Uncharacterized protein F13E9.13, mitochondrial (F13E9.13), Caenorhabditis elegans [Q1NZ26]

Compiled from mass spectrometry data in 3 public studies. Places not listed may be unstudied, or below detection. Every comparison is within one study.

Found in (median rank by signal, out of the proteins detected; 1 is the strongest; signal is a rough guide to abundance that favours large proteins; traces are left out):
- young adult	#2700 of 4900 (1 study)

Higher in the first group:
- insoluble protein aggregates from Caenorhabditis elegans | day 6 vs day 0, wild type | 1.6-fold (n=3)

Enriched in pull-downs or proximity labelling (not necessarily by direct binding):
- streptavidin bead pull-downs from gravid adult Caenorhabditis elegans lysate | unmodified C RNA bait vs beads only | quantified only in unmodified C (n=3)